# Guanine nucleotide-binding protein beta subunit-like protein (LOC100216946) in Zea mays

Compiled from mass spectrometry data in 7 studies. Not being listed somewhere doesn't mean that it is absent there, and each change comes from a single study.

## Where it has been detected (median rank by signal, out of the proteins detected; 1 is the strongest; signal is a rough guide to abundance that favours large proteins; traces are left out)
* root (Zea mays with Herbaspirillum seropedicae)	no. 110 of 1000 (1 study)
* root	no. 180 of 1000 (4 studies, 52 to 210)
* embryo	no. 290 of 1700 (1 study)
* leaf	no. 470 of 1500 (3 studies, 400 to 770)
* callus	no. 630 of 1400 (1 study)

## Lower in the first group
* callus induced in culture from immature zygotic embryos of maize Tuxpeño VS-535 vs immature zygotic embryos of maize Tuxpeño VS-535 | callus induced from immature embryo (one month) vs immature embryo | 2.1x (n=3)
* callus induced in culture from mature zygotic embryos of maize Tuxpeño VS-535 vs mature zygotic embryos of maize Tuxpeño VS-535 | callus induced from mature embryo (one month) vs mature embryo | 2.9x (n=3)
* leaves of popcorn maize seedlings of the osmotic-tolerant inbred line 1824-2 | PEG osmotic stress vs control in tolerant line | 14x (n=3)